# ZMO1391 (Diacylglycerol kinase catalytic region), Zymomonas mobilis

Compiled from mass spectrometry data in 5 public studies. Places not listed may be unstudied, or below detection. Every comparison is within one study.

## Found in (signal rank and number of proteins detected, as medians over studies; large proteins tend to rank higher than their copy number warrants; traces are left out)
cultured cells	no. 910 of 1600 (3 studies, 900 to 1000)

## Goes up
extracellular fraction (culture supernatant) of Zymomonas mobilis ZM4 expressing Caulobacter crescentus glycosyl hydrolase GH3; cellobiose-adapted growth vs glucose growth: 1.8× (n=3)
Zymomonas mobilis ZM4 cultures grown anaerobically; 0.15 M isobutanol vs untreated minimal medium: 1.5× (n=4)

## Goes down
Zymomonas mobilis ZM4 cells grown in rich medium with glucose; aerobic vs anaerobic growth, rich medium, growth phase: 1.6× (n=3)
Zymomonas mobilis ZM4 cells grown in rich medium with glucose; aerobic vs anaerobic growth, rich medium, stationary phase: 1.8× (n=3)